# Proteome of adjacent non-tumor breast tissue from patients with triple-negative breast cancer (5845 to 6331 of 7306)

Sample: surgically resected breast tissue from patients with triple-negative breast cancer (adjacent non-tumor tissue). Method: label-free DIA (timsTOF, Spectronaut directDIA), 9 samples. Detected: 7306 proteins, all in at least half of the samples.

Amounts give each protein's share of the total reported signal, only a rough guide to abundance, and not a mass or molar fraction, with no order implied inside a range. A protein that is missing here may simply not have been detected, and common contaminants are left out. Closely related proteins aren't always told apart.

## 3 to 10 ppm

| symbol | description |
| --- | --- |
| A0A0X9UWM4 | IBM-A3 heavy chain variable region |
| A0A120HF56 | MS-A3 light chain variable region |
| A0A1U9X972 | PRRC2A |
| A0A1U9XBB2 | Mediator of DNA damage checkpoint protein 1 |
| A0A5C2FVF7 | IGL c772_light_IGKV3-15_IGKJ1 |
| A0A5C2G7F1 | IGH c258_heavy__IGHV3-43_IGHD5-24_IGHJ4 |
| A0A5C2GAQ1 | IGH + IGL c336_heavy_IGHV3-23_IGHD3-22_IGHJ5 |
| A0A5C2GC14 | IGH + IGL c198_light_IGKV1D-39_IGKJ5 |
| A0A5C2GG52 | IG c1152_heavy_IGHV3-23_IGHD6-13_IGHJ4 |
| A0A5C2GGB8 | IG c265_heavy_IGHV3-23_IGHD2-21_IGHJ6 |
| A0A5C2GHB9 | IG c974_light_IGKV4-1_IGKJ5 |
| A0A5C2GIT6 | IG c1280_heavy_IGHV4-4_IGHD5-18_IGHJ2 |
| A0A5C2GK27 | IGH + IGL c367_light_IGKV6-21_IGKJ2 |
| A0A5C2GN02 | IG c1072_heavy_IGHV3-23_IGHD6-25_IGHJ1 |
| A0A5C2GQH9 | IG c1646_heavy_IGHV4-34_IGHD6-19_IGHJ5 |
| A0A5C2GQX0 | IG c1608_heavy_IGHV3-33_IGHD3-9_IGHJ4 |
| A0A7S5C045 | IGH c1372_heavy_IGHV3-53_IGHD3-10_IGHJ3 |
| A0A7S5EUL5 | IGH c1065_heavy_IGHV5-51_IGHD3-9_IGHJ1 |
| A0A7T0PWX5 | Immunglobulin heavy chain variable region |
| A0A8I5KWQ7 | Krev interaction trapped protein 1 |
| A8K1N6 | Bromodomain-containing protein 8 |
| A8K575 | StAR-related lipid transfer protein 7, mitochondrial |
| AAK1 | non-specific serine/threonine protein kinase |
| ABCB1 | ATP-dependent translocase ABCB1 |
| ABCC4 | ATP-binding cassette sub-family C member 4 |
| ACAN | Aggrecan core protein |
| ACOX2 | Peroxisomal acyl-coenzyme A oxidase 2 |
| ACP5 | Tartrate-resistant acid phosphatase type 5 |
| ADAM15 | Disintegrin and metalloproteinase domain-containing protein 15 |
| ADGRF5 | Adhesion G protein-coupled receptor F5 |
| ADGRL4 | Adhesion G protein-coupled receptor L4 |
| ADNP | Activity-dependent neuroprotector homeobox protein |
| AGAP3 | Arf-GAP with GTPase, ANK repeat and PH domain-containing protein 3 |
| AGFG2 | Arf-GAP domain and FG repeat-containing protein 2 |
| AKAP1 | A-kinase anchor protein 1, mitochondrial |
| AKAP17A | A-kinase anchor protein 17A |
| AMFR | E3 ubiquitin-protein ligase AMFR |
| ANAPC2 | Anaphase-promoting complex subunit 2 |
| ANAPC7 | Anaphase-promoting complex subunit 7 |
| AP5B1 | AP-5 complex subunit beta-1 |
| AP5M1 | AP-5 complex subunit mu-1 |
| APBB1 | Amyloid beta precursor protein binding family B member 1 |
| APBB2 | Amyloid beta precursor protein binding family B member 2 |
| APLP2 | Amyloid beta precursor like protein 2 |
| ARFIP2 | Arfaptin-2 |
| ARHGAP21 | Rho GTPase-activating protein 21 |
| ARHGAP6 | Rho GTPase-activating protein 6 |
| ARHGEF10 | Rho guanine nucleotide exchange factor 10 |
| ARHGEF18 | Rho guanine nucleotide exchange factor 18 |
| ARIH1 | E3 ubiquitin-protein ligase ARIH1 |
| ARL5A | ADP-ribosylation factor-like protein 5A |
| ARL6 | ADP-ribosylation factor-like protein 6 |
| ARL6IP1 | ADP-ribosylation factor-like protein 6-interacting protein 1 |
| AS3MT | Arsenite methyltransferase |
| ASAP2 | Arf-GAP with SH3 domain, ANK repeat and PH domain-containing protein 2 |
| ASAP3 | Arf-GAP with SH3 domain, ANK repeat and PH domain-containing protein 3 |
| ASB6 | Ankyrin repeat and SOCS box protein 6 |
| ASH2L | Set1/Ash2 histone methyltransferase complex subunit ASH2 |
| ASRGL1 | Isoaspartyl peptidase/L-asparaginase |
| ATG4B | Cysteine protease ATG4B |
| ATP11A | Phospholipid-transporting ATPase IH |
| ATP11C | Phospholipid-transporting ATPase IG |
| ATP1A2 | Sodium/potassium-transporting ATPase subunit alpha-2 |
| AVEN | Cell death regulator Aven |
| AVL9 | Late secretory pathway protein AVL9 homolog |
| B2R732 | cDNA, FLJ93259, highly similar to Homo sapiens ecotropic viral integration site 2B (EVI2B), mRNA |
| B3KPC1 | Protein pelota homolog |
| B3KUB6 | cDNA FLJ39529 fis, clone PUAEN2004067, highly similar to Band 4.1-like protein 1 |
| B3KXB6 | Tenascin-N |
| B4DHK5 | cDNA FLJ61590, moderately similar to Pleckstrin homology domain-containing family A member 5 |
| B4DRS4 | 17S U2 SnRNP complex component HTATSF1 |
| BAIAP2L1 | BAR/IMD domain-containing adapter protein 2-like 1 |
| BBS2 | BBSome complex member BBS2 |
| BCL10 | B-cell lymphoma/leukemia 10 |
| BCR | Breakpoint cluster region protein |
| BIN2 | Bridging integrator 2 |
| BOLA1 | BolA-like protein 1 |
| BOP1 | Ribosome biogenesis protein BOP1 |
| BPTF | Nucleosome-remodeling factor subunit BPTF |
| BRAT1 | Integrator complex assembly factor BRAT1 |
| BRD3 | Bromodomain-containing protein 3 |
| BRI3BP | BRI3-binding protein |
| BRPF3 | Bromodomain and PHD finger-containing protein 3 |
| BTAF1 | TATA-binding protein-associated factor 172 |
| C7orf25 | UPF0415 protein C7orf25 |
| CACNA2D2 | Voltage-dependent calcium channel subunit alpha-2/delta-2 |
| CACUL1 | CDK2-associated and cullin domain-containing protein 1 |
| CAND2 | Cullin-associated NEDD8-dissociated protein 2 |
| CARD19 | Caspase recruitment domain-containing protein 19 |
| CC2D1B | Coiled-coil and C2 domain-containing protein 1B |
| CCDC90B | Coiled-coil domain-containing protein 90B, mitochondrial |
| CCDC91 | Coiled-coil domain-containing protein 91 |
| CCL18 | C-C motif chemokine 18 |
| CCM2 | Cerebral cavernous malformations 2 protein |
| CCNK | Cyclin-K |
| CD4 | T-cell surface glycoprotein CD4 |
| CD58 | Lymphocyte function-associated antigen 3 |
| CDA | Cytidine deaminase |
| CDC123 | Translation initiation factor eIF2 assembly protein |
| CDK7 | Cyclin-dependent kinase 7 |
| CEP170 | Centrosomal protein of 170 kDa |
| CEP170B | Centrosomal protein of 170 kDa protein B |
| CHCHD6 | MICOS complex subunit MIC25 |
| CHD7 | Chromodomain-helicase-DNA-binding protein 7 |
| CHLSN | Protein cholesin |
| CHST14 | Carbohydrate sulfotransferase 14 |
| CHUK | Inhibitor of nuclear factor kappa-B kinase subunit alpha |
| CLASP1 | CLIP-associating protein 1 |
| CLCN3 | H(+)/Cl(-) exchange transporter 3 |
| CLDN1 | Claudin-1 |
| CLN5 | Bis(monoacylglycero)phosphate synthase CLN5 |
| CNBP | CCHC-type zinc finger nucleic acid binding protein |
| CNNM4 | Metal transporter CNNM4 |
| CNTNAP1 | Contactin-associated protein 1 |
| COBL | Protein cordon-bleu |
| COBLL1 | Cordon-bleu WH2 repeat protein like 1 |
| COG1 | Conserved oligomeric Golgi complex subunit 1 |
| COMMD1 | COMM domain-containing protein 1 |
| CPE | Carboxypeptidase E |
| CPLX2 | Complexin-2 |
| CRELD2 | Protein disulfide isomerase CRELD2 |
| CRYM | Ketimine reductase mu-crystallin |
| CSF1 | Macrophage colony-stimulating factor 1 |
| CSNK1D | Casein kinase I isoform delta |
| CSNK1G3 | Casein kinase I isoform gamma-3 |
| CTIF | CBP80/20-dependent translation initiation factor |
| CTTNBP2NL | CTTNBP2 N-terminal-like protein |
| CTU2 | Cytoplasmic tRNA 2-thiolation protein 2 |
| CWC22 | Pre-mRNA-splicing factor CWC22 homolog |
| D7PBN3 | Epithelial splicing regulatory protein 1 |
| D7RF68 | non-specific serine/threonine protein kinase |
| DAB2IP | Disabled homolog 2-interacting protein |
| DAGLB | Diacylglycerol lipase-beta |
| DBH | Dopamine beta-hydroxylase |
| DCK | Deoxycytidine kinase |
| DCUN1D5 | DCN1-like protein 5 |
| DDB2 | DNA damage-binding protein 2 |
| DDX54 | ATP-dependent RNA helicase DDX54 |
| DGAT1 | Diacylglycerol O-acyltransferase 1 |
| DGUOK | Deoxyguanosine kinase, mitochondrial |
| DHRS3 | Short-chain dehydrogenase/reductase 3 |
| DHTKD1 | 2-oxoadipate dehydrogenase complex component E1 |
| DHX40 | Probable ATP-dependent RNA helicase DHX40 |
| DIP2B | Disco-interacting protein 2 homolog B |
| DIPK2A | Divergent protein kinase domain 2A |
| DKFZp686D0114 | Uncharacterized protein DKFZp686D0114 |
| DNAJB12 | DnaJ homolog subfamily B member 12 |
| DNAJC30 | DnaJ homolog subfamily C member 30, mitochondrial |
| DNTTIP1 | Deoxynucleotidyltransferase terminal-interacting protein 1 |
| DPH1 | 2-(3-amino-3-carboxypropyl)histidine synthase subunit 1 |
| DUS2 | tRNA-dihydrouridine(20) synthase [NAD(P)+]-like |
| DUS3L | tRNA-dihydrouridine(47) synthase [NAD(P)(+)]-like |
| DUSP12 | Dual specificity protein phosphatase 12 |
| ECSIT | Evolutionarily conserved signaling intermediate in Toll pathway, mitochondrial |
| EHBP1L1 | EH domain-binding protein 1-like protein 1 |
| EIF2AK4 | eIF-2-alpha kinase GCN2 |
| ELOVL1 | Very long chain fatty acid elongase 1 |
| ELP2 | Elongator complex protein 2 |
| ELP4 | Elongator complex protein 4 |
| ELP5 | Elongator complex protein 5 |
| EPB41L5 | Band 4.1-like protein 5 |
| EPHA2 | Ephrin type-A receptor 2 |
| EPN3 | Epsin-3 |
| EXOSC5 | Exosome complex component RRP46 |
| FAM20B | Glycosaminoglycan xylosylkinase |
| FAM241A | Uncharacterized protein FAM241A |
| FARS2 | Phenylalanine--tRNA ligase, mitochondrial |
| FAS | Tumor necrosis factor receptor superfamily member 6 |
| FAT1 | Protocadherin Fat 1 |
| FBXW8 | F-box/WD repeat-containing protein 8 |
| FDX2 | Ferredoxin-2, mitochondrial |
| FKBP14 | Peptidyl-prolyl cis-trans isomerase FKBP14 |
| FLYWCH2 | FLYWCH family member 2 |
| FNBP1L | Formin-binding protein 1-like |
| FNDC3A | Fibronectin type-III domain-containing protein 3A |
| FPGT | Fucose-1-phosphate guanylyltransferase |
| FUT8 | Alpha-(1,6)-fucosyltransferase |
| GALT | Galactose-1-phosphate uridylyltransferase |
| GANC | Neutral alpha-glucosidase C |
| GAS2L1 | Growth arrest specific 2 like 1 |
| GATB | Glutamyl-tRNA(Gln) amidotransferase subunit B, mitochondrial |
| GDAP1 | Ganglioside-induced differentiation-associated protein 1 |
| GDAP2 | Ganglioside-induced differentiation-associated protein 2 |
| GGA2 | ADP-ribosylation factor-binding protein GGA2 |
| GJA1 | Gap junction alpha-1 protein |
| GNPAT | Dihydroxyacetone phosphate acyltransferase |
| GOLGA2 | Golgin subfamily A member 2 |
| GORASP1 | Golgi reassembly-stacking protein 1 |
| GPCPD1 | Glycerophosphocholine phosphodiesterase GPCPD1 |
| GPR107 | Protein GPR107 |
| GRSF1 | G-rich sequence factor 1 |
| GTF3C2 | General transcription factor 3C polypeptide 2 |
| GTF3C3 | General transcription factor 3C polypeptide 3 |
| HACE1 | E3 ubiquitin-protein ligase HACE1 |
| HACL1 | 2-hydroxyacyl-CoA lyase 1 |
| HAT1 | Histone acetyltransferase type B catalytic subunit |
| HAUS4 | HAUS augmin-like complex subunit 4 |
| HIF1AN | Hypoxia-inducible factor 1-alpha inhibitor |
| HMBOX1 | Homeobox-containing protein 1 |
| HOOK1 | Protein Hook homolog 1 |
| HPS5 | BLOC-2 complex member HPS5 |
| HPS6 | BLOC-2 complex member HPS6 |
| HSBP1 | Heat shock factor-binding protein 1 |
| IFI44 | Interferon-induced protein 44 |
| IFI44L | Interferon-induced protein 44-like |
| IFT172 | Intraflagellar transport protein 172 homolog |
| IgH | Ig heavy chain variable region |
| IL18 | Interleukin-18 |
| IL4I1 | L-amino-acid oxidase |
| INPP5K | Inositol polyphosphate 5-phosphatase K |
| INTS10 | Integrator complex subunit 10 |
| INTS13 | Integrator complex subunit 13 |
| IPO11 | Importin-11 |
| IPO13 | Importin-13 |
| IRAG1 | Inositol 1,4,5-triphosphate receptor associated 1 |
| IRS1 | Insulin receptor substrate 1 |
| ITCH | E3 ubiquitin-protein ligase Itchy homolog |
| ITGB1BP1 | Integrin beta-1-binding protein 1 |
| KCMF1 | E3 ubiquitin-protein ligase KCMF1 |
| KCTD1 | BTB/POZ domain-containing protein KCTD1 |
| KERA | Keratocan |
| KIAA0415 | KIAA0415 gene product |
| KIF1B | Kinesin-like protein KIF1B |
| KIFBP | KIF-binding protein |
| KLHL42 | Kelch-like protein 42 |
| LARGE1 | Xylosyl- and glucuronyltransferase LARGE1 |
| LEP | Leptin |
| LGALSL | Galectin-related protein |
| LONP2 | Lon protease homolog 2, peroxisomal |
| LOXL1 | Lysyl oxidase homolog 1 |
| LPIN3 | Phosphatidate phosphatase LPIN3 |
| LRCH3 | DISP complex protein LRCH3 |
| LRRC20 | Leucine-rich repeat-containing protein 20 |
| LRWD1 | Leucine-rich repeat and WD repeat-containing protein 1 |
| LSM14B | Protein LSM14 homolog B |
| LTBP3 | Latent-transforming growth factor beta-binding protein 3 |
| LTN1 | E3 ubiquitin-protein ligase listerin |
| LZTS1 | Leucine zipper putative tumor suppressor 1 |
| MADD | MAP kinase-activating death domain protein |
| MAEA | E3 ubiquitin-protein transferase MAEA |
| MAGI1 | Membrane-associated guanylate kinase, WW and PDZ domain-containing protein 1 |
| MAN1A2 | Mannosyl-oligosaccharide 1,2-alpha-mannosidase IB |
| MAN1B1 | Endoplasmic reticulum mannosyl-oligosaccharide 1,2-alpha-mannosidase |
| MAN2A2 | Alpha-mannosidase 2x |
| MAPK11 | Mitogen-activated protein kinase 11 |
| MCM3AP | Germinal-center associated nuclear protein |
| MCMBP | Mini-chromosome maintenance complex-binding protein |
| MED16 | Mediator of RNA polymerase II transcription subunit 16 |
| MED23 | Mediator of RNA polymerase II transcription subunit 23 |
| MEN1 | Menin |
| MICU2 | Calcium uptake protein 2, mitochondrial |
| MIDEAS | Mitotic deacetylase-associated SANT domain protein |
| MLST8 | Target of rapamycin complex subunit LST8 |
| MMAA | Methylmalonic aciduria type A protein, mitochondrial |
| MON1B | Vacuolar fusion protein MON1 homolog B |
| MRPL28 | Large ribosomal subunit protein bL28m |
| MRPL55 | Large ribosomal subunit protein mL55 |
| MRPS11 | Small ribosomal subunit protein uS11m |
| MRPS25 | Small ribosomal subunit protein mS25 |
| MRPS5 | Small ribosomal subunit protein uS5m |
| MRPS6 | Small ribosomal subunit protein bS6m |
| MRPS7 | Small ribosomal subunit protein uS7m |
| MSH6 | DNA mismatch repair protein Msh6 |
| MSRA | Mitochondrial peptide methionine sulfoxide reductase |
| MSRB2 | L-methionine (R)-S-oxide reductase |
| MTMR10 | Myotubularin-related protein 10 |
| MTMR14 | Phosphatidylinositol-3,5-bisphosphate 3-phosphatase MTMR14 |
| MTSS1 | Protein MTSS 1 |
| MYL4 | Myosin light chain 4 |
| MYO1G | Unconventional myosin-Ig |
| MYO5C | Unconventional myosin-Vc |
| MYO9A | Unconventional myosin-IXa |
| NAA20 | N-alpha-acetyltransferase 20 |
| NACC1 | Nucleus accumbens-associated protein 1 |
| NCCRP1 | F-box only protein 50 |
| NDUFAF7 | Protein arginine methyltransferase NDUFAF7, mitochondrial |
| NDUFC1 | NADH dehydrogenase [ubiquinone] 1 subunit C1, mitochondrial |
| NEDD1 | Protein NEDD1 |
| NF1 | Neurofibromin |
| NF2 | Merlin |
| NFATC2IP | NFATC2-interacting protein |
| NFKBIE | NF-kappa-B inhibitor epsilon |
| NGFR | Tumor necrosis factor receptor superfamily member 16 |
| NLE1 | Notchless protein homolog 1 |
| NLRP2 | NACHT, LRR and PYD domains-containing protein 2 |
| NOB1 | RNA-binding protein NOB1 |
| NOC4L | Nucleolar complex protein 4 homolog |
| NOP16 | Nucleolar protein 16 |
| NPNT | Nephronectin |
| NPR2 | Atrial natriuretic peptide receptor 2 |
| NR3C1 | Glucocorticoid receptor |
| NSMCE3 | Non-structural maintenance of chromosomes element 3 homolog |
| NSMCE4A | Non-structural maintenance of chromosomes element 4 homolog A |
| NSUN6 | tRNA (cytosine(72)-C(5))-methyltransferase NSUN6 |
| OCIAD2 | OCIA domain-containing protein 2 |
| OLFM1 | Noelin |
| OMA1 | Metalloendopeptidase OMA1, mitochondrial |
| ORC2 | Origin recognition complex subunit 2 |
| ORC4 | Origin recognition complex subunit 4 |
| OSBPL7 | Oxysterol-binding protein-related protein 7 |
| P2RX4 | P2X purinoceptor 4 |
| P3H4 | Endoplasmic reticulum protein SC65 |
| PACSIN1 | Protein kinase C and casein kinase substrate in neurons protein 1 |
| PALS1 | Protein PALS1 |
| PARD3B | Partitioning defective 3 homolog B |
| PARP10 | Protein mono-ADP-ribosyltransferase PARP10 |
| PARS2 | Probable proline--tRNA ligase, mitochondrial |
| PATL1 | Protein PAT1 homolog 1 |
| PCIF1 | mRNA (2'-O-methyladenosine-N(6)-)-methyltransferase |
| PDE4DIP | Phosphodiesterase 4D interacting protein |
| PDF | Peptide deformylase, mitochondrial |
| PDGFRA | Platelet-derived growth factor receptor alpha |
| PEX19 | Peroxisomal biogenesis factor 19 |
| PHC3 | Polyhomeotic-like protein 3 |
| PHKA1 | Phosphorylase b kinase regulatory subunit alpha, skeletal muscle isoform |
| PHLDA3 | Pleckstrin homology-like domain family A member 3 |
| PICK1 | PRKCA-binding protein |
| PIGG | GPI ethanolamine phosphate transferase 2, catalytic subunit |
| PIGN | GPI ethanolamine phosphate transferase 1 |
| PIK3C2A | Phosphatidylinositol 4-phosphate 3-kinase C2 domain-containing subunit alpha |
| PITPNC1 | Cytoplasmic phosphatidylinositol transfer protein 1 |
| PITPNM1 | Membrane-associated phosphatidylinositol transfer protein 1 |
| PLCB4 | 1-phosphatidylinositol 4,5-bisphosphate phosphodiesterase |
| PLCD3 | 1-phosphatidylinositol 4,5-bisphosphate phosphodiesterase delta-3 |
| PLEKHA1 | Pleckstrin homology domain-containing family A member 1 |
| PLEKHF1 | Pleckstrin homology domain-containing family F member 1 |
| PLEKHS1 | Pleckstrin homology domain-containing family S member 1 |
| PLS1 | Plastin-1 |
| PLSCR1 | Phospholipid scramblase 1 |
| PLXNC1 | Plexin-C1 |
| POLG | DNA polymerase subunit gamma-1 |
| POLR1D | DNA-directed RNA polymerases I and III subunit RPAC2 |
| POLR3A | DNA-directed RNA polymerase III subunit RPC1 |
| PPIP5K1 | Inositol hexakisphosphate and diphosphoinositol-pentakisphosphate kinase |
| PPM1L | Protein phosphatase 1L |
| PPP1R10 | Serine/threonine-protein phosphatase 1 regulatory subunit 10 |
| PPP1R13L | RelA-associated inhibitor |
| PRKD1 | Serine/threonine-protein kinase D1 |
| PTK2B | Protein-tyrosine kinase 2-beta |
| PTP4A2 | Protein tyrosine phosphatase type IVA 2 |
| PUM2 | PUM2 protein |
| PXK | PX domain-containing protein kinase-like protein |
| PYCR2 | Pyrroline-5-carboxylate reductase 2 |
| Q5M8T4 | CCN family member 2 |
| Q9UL82 | Myosin-reactive immunoglobulin light chain variable region |
| QSOX2 | Sulfhydryl oxidase 2 |
| RAB20 | Ras-related protein Rab-20 |
| RAB28 | Ras-related protein Rab-28 |
| RAB31 | Ras-related protein Rab-31 |
| RAB33B | Ras-related protein Rab-33B |
| RABEPK | Rab9 effector protein with kelch motifs |
| RALGAPA1 | Ral GTPase-activating protein subunit alpha-1 |
| RASAL3 | RAS protein activator like-3 |
| RBM26 | RNA-binding protein 26 |
| RBM3 | RNA-binding protein 3 |
| RBM7 | RNA-binding protein 7 |
| RCC1L | RCC1-like G exchanging factor-like protein |
| RCOR1 | REST corepressor 1 |
| RCOR3 | REST corepressor 3 |
| RFC3 | Replication factor C subunit 3 |
| RGCC | Regulator of cell cycle RGCC |
| RHOBTB3 | Rho-related BTB domain-containing protein 3 |
| RIOK1 | Serine/threonine-protein kinase RIO1 |
| RIOX1 | Ribosomal oxygenase 1 |
| RIOX2 | Ribosomal oxygenase 2 |
| RIPK2 | Receptor-interacting serine/threonine-protein kinase 2 |
| RNF121 | E3 ubiquitin ligase RNF121 |
| RNF126 | E3 ubiquitin-protein ligase RNF126 |
| RNF214 | RING finger protein 214 |
| RNF25 | E3 ubiquitin-protein ligase RNF25 |
| RPAP1 | RNA polymerase II-associated protein 1 |
| RPS6KA5 | Ribosomal protein S6 kinase alpha-5 |
| RSF1 | Remodeling and spacing factor 1 |
| SBF2 | Myotubularin-related protein 13 |
| SCAF8 | SR-related and CTD-associated factor 8 |
| SDAD1 | Protein SDA1 homolog |
| SDF2 | Stromal cell-derived factor 2 |
| SELENOS | Selenoprotein S |
| SEMA3C | Semaphorin-3C |
| SETMAR | Histone-lysine N-methyltransferase SETMAR |
| SFXN5 | Sideroflexin-5 |
| SIDT2 | SID1 transmembrane family member 2 |
| SIK3 | Serine/threonine-protein kinase SIK3 |
| SIPA1 | Signal-induced proliferation-associated protein 1 |
| SKAP2 | Src kinase-associated phosphoprotein 2 |
| SLAIN2 | SLAIN motif-containing protein 2 |
| SLC1A4 | Neutral amino acid transporter A |
| SLC37A3 | Sugar phosphate exchanger 3 |
| SLC4A1AP | Kanadaptin |
| SLC4A2 | Anion exchange protein 2 |
| SLIT2 | Slit homolog 2 protein |
| SMAD1 | Mothers against decapentaplegic homolog 1 |
| SMC4 | Structural maintenance of chromosomes protein 4 |
| SMIM1 | Small integral membrane protein 1 |
| SMPDL3A | Cyclic GMP-AMP phosphodiesterase SMPDL3A |
| SMTN | Smoothelin |
| SMUG1 | Single-strand selective monofunctional uracil DNA glycosylase |
| SNX24 | Sorting nexin-24 |
| SOS1 | Son of sevenless homolog 1 |
| SPART | Spartin |
| SPINT2 | Kunitz-type protease inhibitor 2 |
| SPN | Leukosialin |
| SRCAP | Helicase SRCAP |
| SRGAP2 | SLIT-ROBO Rho GTPase-activating protein 2 |
| SRP19 | Signal recognition particle 19 kDa protein |
| SRXN1 | Sulfiredoxin-1 |
| STARD3NL | STARD3 N-terminal-like protein |
| STK26 | Serine/threonine-protein kinase 26 |
| SULT2B1 | Sulfotransferase 2B1 |
| SYN1 | Synapsin-1 |
| SYNE1 | Nesprin-1 |
| TACC2 | Transforming acidic coiled-coil-containing protein 2 |
| TANK | TRAF family member-associated NF-kappa-B activator |
| TBC1D1 | TBC1 domain family member 1 |
| TBC1D8 | TBC1 domain family member 8 |
| TCAF1 | TRPM8 channel-associated factor 1 |
| TCAF2 | TRPM8 channel-associated factor 2 |
| TERF2IP | Telomeric repeat-binding factor 2-interacting protein 1 |
| TEX264 | Testis-expressed protein 264 |
| TFAP2C | Transcription factor AP-2 gamma |
| TFF3 | Trefoil factor 3 |
| THEMIS2 | Protein THEMIS2 |
| THNSL2 | Threonine synthase-like 2 |
| THUMPD3 | tRNA (guanine(6)-N(2))-methyltransferase THUMP3 |
| TLK2 | Serine/threonine-protein kinase tousled-like 2 |
| TLR2 | Toll-like receptor 2 |
| TMC4 | Transmembrane channel-like protein |
| TMCC1 | Transmembrane and coiled-coil domains protein 1 |
| TMEM120A | Transmembrane protein 120A |
| TMEM179B | Transmembrane protein 179B |
| TMEM201 | Transmembrane protein 201 |
| TMEM214 | Transmembrane protein 214 |
| TMEM259 | Membralin |
| TMF1 | TATA element modulatory factor |
| TOX4 | TOX high mobility group box family member 4 |
| TP63 | Tumor protein 63 |
| TRAPPC6B | Trafficking protein particle complex subunit 6B |
| TRAPPC9 | Trafficking protein particle complex subunit 9 |
| TRIM33 | E3 ubiquitin-protein ligase TRIM33 |
| TRIM38 | E3 ubiquitin-protein ligase TRIM38 |
| TRIQK | Triple QxxK/R motif-containing protein |
| TRMT2A | tRNA (uracil-5-)-methyltransferase homolog A |
| TRMT61A | tRNA (adenine(58)-N(1))-methyltransferase catalytic subunit TRMT61A |
| TSC22D3 | TSC22 domain family protein 3 |
| TTC19 | Tetratricopeptide repeat protein 19, mitochondrial |
| TTC33 | Tetratricopeptide repeat protein 33 |
| TTC5 | Tetratricopeptide repeat protein 5 |
| TTC9C | Tetratricopeptide repeat protein 9C |
| TUBA8 | Tubulin alpha chain |
| TXLNA | Alpha-taxilin |
| TXNDC16 | Thioredoxin domain-containing protein 16 |
| UBE2F | NEDD8-conjugating enzyme UBE2F |
| UBL7 | Ubiquitin-like protein 7 |
| UBR1 | E3 ubiquitin-protein ligase UBR1 |
| UBR3 | E3 ubiquitin-protein ligase UBR3 |
| URI1 | Unconventional prefoldin RPB5 interactor 1 |
| UTP15 | U3 small nucleolar RNA-associated protein 15 homolog |
| UVRAG | UV radiation resistance-associated gene protein |
| VEZT | Vezatin |
| VIRMA | Protein virilizer homolog |
| VPS13D | Intermembrane lipid transfer protein VPS13D |
| VPS37A | Vacuolar protein sorting-associated protein 37A |
| VPS50 | Syndetin |
| VRK2 | Serine/threonine-protein kinase VRK2 |
| WAC | WW domain-containing adapter protein with coiled-coil |
| WARS2 | Tryptophan--tRNA ligase, mitochondrial |
| WASHC2A | WASH complex subunit 2A |
| WBP11 | WW domain-binding protein 11 |
| WDFY2 | WD repeat and FYVE domain-containing protein 2 |
| WDFY3 | WD repeat and FYVE domain-containing protein 3 |
| WDFY4 | WD repeat- and FYVE domain-containing protein 4 |
| WDR12 | Ribosome biogenesis protein WDR12 |
| WDR33 | pre-mRNA 3' end processing protein WDR33 |
| WDR70 | WD repeat-containing protein 70 |
| WTAP | Pre-mRNA-splicing regulator WTAP |
| XAB2 | Pre-mRNA-splicing factor SYF1 |
| XIAP | E3 ubiquitin-protein ligase XIAP |
| XPO5 | Exportin-5 |
| YBX3 | Y-box-binding protein 3 |
| ZC2HC1A | Zinc finger C2HC domain-containing protein 1A |
| ZC3H4 | Zinc finger CCCH domain-containing protein 4 |
| ZDHHC13 | Palmitoyltransferase ZDHHC13 |
| ZHX2 | Zinc fingers and homeoboxes protein 2 |
| ZNF143 | Zinc finger protein 143 |
| ZNF185 | Zinc finger protein 185 with LIM domain |
| ZNF428 | Zinc finger protein 428 |
| ZNFX1 | NFX1-type zinc finger-containing protein 1 |